Mgam Maltase-glucoamylase 2 in Rattus norvegicus [D3ZTX4]

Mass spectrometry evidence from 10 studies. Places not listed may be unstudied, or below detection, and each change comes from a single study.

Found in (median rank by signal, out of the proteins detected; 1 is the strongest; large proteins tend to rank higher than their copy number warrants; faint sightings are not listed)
intestinal fluid  rank 5 of 480 (1 study)
kidney  rank 170 of 6200 (4 studies, 130 to 280)
cerebrospinal fluid  rank 240 of 990 (1 study)
kidney tubules  rank 1000 of 5900 (1 study)
urine  rank 620 of 1900 (1 study)
glomerulus  rank 1700 of 6200 (1 study)
testis  rank 2100 of 5600 (1 study)
liver  rank 3400 of 5900 (2 studies, 3100 to 3600)
lung  rank 4600 of 7600 (2 studies, 2900 to 6300)

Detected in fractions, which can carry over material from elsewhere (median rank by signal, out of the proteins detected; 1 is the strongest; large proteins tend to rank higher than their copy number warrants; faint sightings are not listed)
kidney, mitochondria  rank 230 of 810 (1 study)

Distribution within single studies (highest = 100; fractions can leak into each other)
kidney 100, testis 13, lung 3

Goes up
3 h after oleic acid vs before treatment [lung tissue of rats]: 5.7× (n=3)
6 h after oleic acid vs before treatment [lung tissue of rats]: 4.6× (n=3)
24 h after oleic acid vs before treatment [lung tissue of rats]: 2.2× (n=3)

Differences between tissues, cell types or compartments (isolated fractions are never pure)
kidney vs liver [Rattus norvegicus]: quantified only in kidney (n=3)
tubules vs glomeruli, after ex vivo perifusion [Rattus norvegicus]: 2.6× higher (n=3)
lung vs kidney [Rattus norvegicus]: 20× lower (n=4)
testis vs kidney [Rattus norvegicus]: 7.4× lower (n=4)